**tyrS1 Tyrosine--tRNA ligase 1, Pseudomonas aeruginosa [Q9HWP3]**

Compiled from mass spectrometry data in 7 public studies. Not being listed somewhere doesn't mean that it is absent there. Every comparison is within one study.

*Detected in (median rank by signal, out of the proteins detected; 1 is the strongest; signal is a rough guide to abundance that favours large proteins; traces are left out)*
* cultured cells (Pseudomonas aeruginosa with Pseudomonas phage phiKZ) — rank 420 of 3300 (1 study)
* cultured cells (Pseudomonas aeruginosa with Pseudomonas phage WCHPA-P1) — rank 1400 of 3400 (1 study)
* cultured cells — rank 1500 of 3300 (5 studies, 390 to 2700)

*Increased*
* Pseudomonas aeruginosa cultured in LB medium to early stationary phase; oxaborole-resistant mutant 10 vs wild type: quantified only in Mutant 10 (n=4)
* Pseudomonas aeruginosa cultured in LB medium to early stationary phase; oxaborole-resistant mutant 11 vs wild type: quantified only in Mutant 11 (n=4)